== Cdk7 (Cyclin-dependent kinase 7), Mus musculus ==

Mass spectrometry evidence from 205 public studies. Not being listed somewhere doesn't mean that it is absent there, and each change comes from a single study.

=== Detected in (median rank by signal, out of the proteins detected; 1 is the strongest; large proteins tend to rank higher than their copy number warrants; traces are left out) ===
  marginal zone B cells — rank 1200 of 4900 (1 study)
  lung adenocarcinoma cells — rank 1200 of 5500 (1 study)
  splenic marginal zone B cells — rank 1200 of 4900 (1 study)
  Hoxb8 progenitor cells — rank 1200 of 4800 (1 study)
  NIH-3T3 cells — rank 1500 of 6800 (3 studies, 1200 to 2200)
  round spermatids — rank 1700 of 6100 (2 studies, 1600 to 1800)
  BV-2 cells — rank 1800 of 6200 (3 studies, 1500 to 2200)
  gastruloids — rank 1700 of 5000 (1 study)
  blood progenitor cells — rank 2400 of 8300 (1 study)
  neural stem cells — rank 2000 of 6000 (2 studies, 1200 to 2900)
  embryonic stem cells — rank 1900 of 5000 (25 studies, middle half 1600 to 2600)
  embryo — rank 2000 of 5700 (1 study)
  B16-F10 cells — rank 2300 of 7400 (1 study)
  muscle stem cells — rank 2200 of 6900 (1 study)
  MEF cells — rank 1900 of 5100 (1 study)
  pancreatic cancer organoids — rank 1900 of 5100 (1 study)
  spermatocytes — rank 2300 of 7000 (1 study)
  embryo head — rank 2400 of 7400 (1 study)
  anterior presomitic mesoderm — rank 2500 of 7500 (1 study)
  somites — rank 2500 of 7500 (1 study)
  neocortex — rank 2000 of 5100 (1 study)
  pluripotent stem cells — rank 2400 of 7000 (1 study)
  CD8+ T cells — rank 2400 of 6800 (9 studies, middle half 2000 to 3100)
  retinal progenitor cells — rank 2000 of 4700 (1 study)
  MH22a cells — rank 2300 of 6300 (1 study)
  head — rank 2200 of 5800 (1 study)
  testis — rank 2500 of 6600 (6 studies, 1400 to 3000)
  tenocytes — rank 2400 of 6200 (1 study)
  spermatogonia — rank 2400 of 5900 (2 studies, 2100 to 2600)
  posterior presomitic mesoderm — rank 2700 of 7400 (1 study)
  activated B cells — rank 2800 of 7800 (2 studies, 2400 to 3200)
  T cells — rank 2600 of 6800 (2 studies, 2500 to 2800)
  fetal liver HSPCs — rank 2000 of 3800 (1 study)
  B cells — rank 2700 of 6800 (2 studies, 1800 to 3500)
  LLC cells — rank 2400 of 5500 (1 study)
  Pfa1 cells — rank 2100 of 4100 (1 study)
  Pfa1 embryonic fibroblasts — rank 1800 of 2800 (1 study)
  cytotoxic T cells — rank 2700 of 6400 (4 studies, 2000 to 3100)
  hematopoietic progenitor cells — rank 2800 of 6600 (1 study)
  CD4+ T cells — rank 2900 of 7100 (6 studies, 1900 to 4500)
  MutuDC cells — rank 2800 of 6400 (1 study)
  mammary tumor cells — rank 1800 of 2700 (1 study)
  T-cell blasts — rank 2300 of 4100 (1 study)
  spinal cord stem cell cultures — rank 2500 of 4900 (1 study)
  IMG microglial cells — rank 3100 of 7700 (2 studies, 3000 to 3300)
  hepatoma cells — rank 3300 of 8600 (1 study)
  B16 cells — rank 2700 of 5600 (1 study)
  CGR8 cells — rank 2800 of 6000 (1 study)
  nucleus pulposus — rank 2400 of 4300 (1 study)
  embryonic fibroblasts — rank 2900 of 6600 (16 studies, middle half 1900 to 3400)
  inhibitory forebrain neurons — rank 2200 of 3800 (1 study)
  neuroblastoma tumor — rank 3300 of 8200 (2 studies, 2800 to 3900)
  forebrain excitatory neurons — rank 2600 of 4700 (1 study)
  primary myoblasts — rank 2900 of 6000 (1 study)
  Hepa 1-6 cells — rank 3000 of 6100 (2 studies, 2200 to 3700)
  blastocyst — rank 2500 of 4400 (3 studies, 2300 to 3900)
  spleen — rank 3500 of 8100 (7 studies, 2800 to 4900)
  Neuro-2a cells — rank 3300 of 7200 (2 studies, 2100 to 4500)
  ML-1 cells — rank 3300 of 7000 (1 study)
  spinal cord neural stem cells — rank 2900 of 5400 (1 study)
  immortalized macrophages — rank 2800 of 4900 (1 study)
  C2C12 cells — rank 3400 of 7200 (1 study)
  pancreatic epithelial cells — rank 3000 of 5400 (1 study)
  lymph node T cells — rank 3400 of 7000 (1 study)
  Th2 cells — rank 3500 of 7200 (2 studies, 3300 to 3700)
  AML cells — rank 3100 of 5600 (1 study)
  BMA3.1A7 cells — rank 3200 of 5500 (1 study)
  cortical neurons — rank 3800 of 7700 (2 studies, 3700 to 3800)
  spleen B cells — rank 3300 of 5900 (2 studies, 3200 to 3400)
  fibroblasts — rank 3000 of 4800 (1 study)
  thymus — rank 3800 of 7900 (2 studies, 3700 to 4000)
  LM3 cells — rank 3300 of 5800 (1 study)
  natural killer cells — rank 2900 of 4600 (2 studies, 2800 to 3000)
  immortalized bone marrow-derived macrophages — rank 3200 of 5400 (2 studies, 2700 to 3700)
  retina — rank 3400 of 5800 (3 studies, 2600 to 4900)
  Ba/F3 cells — rank 3200 of 5300 (2 studies, 3000 to 3500)
  bone marrow-derived macrophages — rank 4000 of 7800 (3 studies, 3900 to 5500)
  mast cells — rank 3700 of 6600 (1 study)
  dorsal root ganglion — rank 4300 of 8800 (2 studies, 2600 to 6000)
  microglia — rank 3800 of 7000 (3 studies, 2100 to 4500)
  preCFU-E bone marrow progenitors — rank 3100 of 4400 (1 study)
  E0771 cells — rank 3700 of 6000 (1 study)
  small intestine epithelium — rank 3300 of 4900 (1 study)
  cortex — rank 3900 of 6700 (1 study)
  colon — rank 4700 of 9400 (2 studies, 4100 to 5300)
  ovary — rank 4300 of 7900 (1 study)
  mini-oocytes — rank 3900 of 6000 (1 study)
  peritoneal macrophages — rank 4100 of 6800 (1 study)
  kidney — rank 4500 of 8200 (3 studies, 4000 to 5000)
  colon epithelial cells — rank 4100 of 6800 (3 studies, 2600 to 4300)
  small intestine — rank 4100 of 6900 (1 study)
  splenic red pulp macrophages — rank 4000 of 6400 (1 study)
  pancreatic cancer cells — rank 4300 of 7100 (1 study)
  hippocampus — rank 4400 of 7300 (3 studies, 3900 to 4800)
  lung — rank 4700 of 8400 (3 studies, 3300 to 5200)
  small cell lung cancer cells — rank 3900 of 5700 (1 study)
  RAW264.7 cells — rank 4000 of 5700 (2 studies, 3700 to 4200)
  spinal cord macrophages — rank 4800 of 8400 (1 study)
  adipose tissue — rank 4300 of 6500 (1 study)
  γδT17 cells — rank 4200 of 6100 (1 study)
  cardiac outflow tract — rank 4300 of 6200 (1 study)
  hepatocytes — rank 4600 of 7100 (2 studies, 4500 to 4600)
  podocytes — rank 4700 of 7400 (1 study)
  stomach — rank 4900 of 8000 (2 studies, 4800 to 5000)
  cultured microglia — rank 4600 of 7000 (1 study)
  brain endothelial cells — rank 4700 of 7200 (1 study)
  intestinal epithelial cells — rank 4700 of 7300 (1 study)
  liver sinusoidal endothelial cells — rank 4500 of 6500 (1 study)
  primary neurons — rank 5500 of 9200 (1 study)
  liver — rank 5000 of 7300 (8 studies, middle half 4700 to 5100)
  intestine — rank 5600 of 8000 (1 study)
  visceral adipose tissue — rank 5900 of 8700 (1 study)
  glomeruli — rank 6400 of 9700 (1 study)
  subcutaneous adipose tissue — rank 6100 of 8700 (1 study)
  brain — rank 6500 of 9700 (2 studies, 6100 to 6900)

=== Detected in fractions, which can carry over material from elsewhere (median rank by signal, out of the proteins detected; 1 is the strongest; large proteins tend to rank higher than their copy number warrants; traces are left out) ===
  pachytene/diplotene/diakinesis spermatocytes, chromatin — rank 490 of 2000 (1 study)
  embryonic stem cells, chromatin — rank 1300 of 7900 (1 study)
  pluripotent stem cells, chromatin — rank 1600 of 5600 (1 study)
  bone marrow, cytoplasm — rank 1900 of 7300 (1 study)

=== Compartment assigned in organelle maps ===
  nucleus — liver

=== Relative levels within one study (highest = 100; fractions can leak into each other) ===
  BV-2 cells 100, microglia 31, cultured microglia 16
  paw skin 100, dorsal root ganglion 83, dorsal spinal cord 9

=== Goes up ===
  primary B cells from mouse lymph nodes | activated vs naive | 2.5× (n=3)
  CD19+ B cells sorted from lymph nodes of adult C57BL/6 mice | LPS and IL-4 (24 h) vs naive | 1.9× (n=3)
  B cells purified from lymph nodes of adult C57BL/6 mice | anti-CD40 + IL-4 (40 h) vs naive | 1.8× (n=3)
  B cells purified from lymph nodes of adult C57BL/6 mice | anti-IgM (40 h) vs naive | 1.9× (n=3)
  B cells purified from lymph nodes of adult C57BL/6 mice | anti-IgM + anti-CD40 (40 h) vs naive | 2.2× (n=3)
  B cells purified from lymph nodes of adult C57BL/6 mice | anti-IgM + anti-CD40 + IL-4 (40 h) vs naive | 2.4× (n=3)
  B cells purified from lymph nodes of adult C57BL/6 mice | anti-IgM + IL-4 (40 h) vs naive | 2.4× (n=3)
  blastocysts from C57BL/6J female x PWK/PhJ male mice, cultured in vitro from 8-cell embryos vs full-grown oocytes of C57BL/6J female mice | blastocyst vs full-grown oocyte | quantified only in Blastocyst (n=2)
  primary CD4+ T cells from mice transduced with an empty vector | CD3/CD28 activation for 24 h vs non-stimulated, empty vector | 1.5× (n=4)
  CD8 T cells from spleen of mice | Ant2 knockout vs wild type | quantified only in Ant2 knockout (n=5)
  CD8+ T cells from wild-type mice | CD3/CD28 stimulation for 48 h vs not stimulated, Foxk1 knockout | 2× (n=4)
  mouse embryonic fibroblasts and early iPSC colonies during reprogramming with Yamanaka factors | day 3 vs day 0 of reprogramming, CYLD-deficient | 1.6× (n=3)
  immortalized mouse macrophages with CRISPR MARCKS knockout | LPS (6 h) vs untreated, in MARCKS knockout cells | 1.7× (n=3)
  immortalized mouse macrophages with CRISPR MARCKS knockout | LPS (24 h) vs untreated, in MARCKS knockout cells | 1.9× (n=3)
  quiescent primary lung fibroblasts from mice, grown to confluence in culture | 32 °C vs 37 °C, both in 350 mOsm/l medium | 1.3× (n=2)
  sorted male germ cells from mouse testis | zygotene vs leptotene spermatocytes | 1.5× (n=3)

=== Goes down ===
  primary B cells from mouse lymph nodes, activated in culture | rapamycin vs no rapamycin, both with anti-IgM + anti-CD40 + IL-4 | 1.6× (n=3)
  membrane fraction of bone marrow cells from INR leukemic mice co-cultured with bone marrow endothelial cells | Compound 27 Elovl1 inhibitor (7 days) vs vehicle | 1.5× (n=3)
  TRF2ts Trf2-/-;p53-/- mouse embryonic fibroblasts | LB100 vs control shRNA without drug, both after 3 h telomere uncapping at 37 °C | 1.8× (n=3)
  immortalized bone-marrow-derived macrophages from mice | Pam3CSK4 (100 ng/mL, 6 h) vs untreated | 1.8× (n=3)
  immortalized bone-marrow-derived macrophages from mice | Pam3CSK4 priming then transfected lipid IVa vs untreated | 3.2× (n=3)
  kidney of C57BL/6J mice | 4 weeks vs 1 week of age | 1.8× (n=10)
  cultured primary mouse mast cells | IgE, IL-4 and IL-33 vs untreated | 1.6× (n=4)
  mouse embryonic fibroblast (MEF) cells | osmotic stress (sucrose 450 mosm/L, 24 h) vs control medium, both mock transfected | 2× (n=5)
  mouse embryonic fibroblast (MEF) cells | osmotic stress (sucrose 450 mosm/L, 24 h) vs control medium, both Bpgm knockdown | 1.8× (n=5)
  mouse MH22a hepatoma cells | tirapazamine-resistant subline (kept in 5 µM tirapazamine) vs parental line | 1.3× (n=3)
  oocytes isolated from mouse ovaries | postnatal day 5 vs day 2 | quantified only in P2 (n=6)
  spleen of C57BL/6J mice | 4 weeks vs 1 week of age | 1.5× (n=10)

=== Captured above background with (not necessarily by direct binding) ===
  streptavidin pull-downs of TurboID-biotinylated proteins from mouse N2a neuroblastoma cells stably expressing TurboID, labelled with 50 µM biotin for 30 min | BIN1 isoform 1-TurboID vs cytosolic TurboID proximity labeling | 2.1× (n=3)

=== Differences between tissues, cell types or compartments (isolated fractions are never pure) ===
  Mus musculus | dorsal spinal cord vs dorsal root ganglia | 8.9× lower (n=6)

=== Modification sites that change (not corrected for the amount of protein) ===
  T170 phosphorylation (Q03147): mouse 3T3-L1 adipocytes differentiated in culture | dexamethasone vs untreated, both unstimulated | 1.5× lower (n=4)
  T170 phosphorylation (Q03147): mouse NMuMG mammary epithelial cells stably expressing the indicated construct | Fgfr2 lacking exon 18 overexpression vs GFP | 2.4× higher (n=4)
  T170 phosphorylation (Q03147): mouse NMuMG mammary epithelial cells stably expressing the indicated construct | Fgfr2 lacking exon 18 vs full-length Fgfr2 | 2× higher (n=4)
  T170 phosphorylation (Q03147): mouse NMuMG mammary epithelial cells stably expressing the indicated construct | Fgfr2 lacking exon 18 fused to Bicc1 vs full-length Fgfr2 fused to Bicc1 | 1.6× higher (n=3)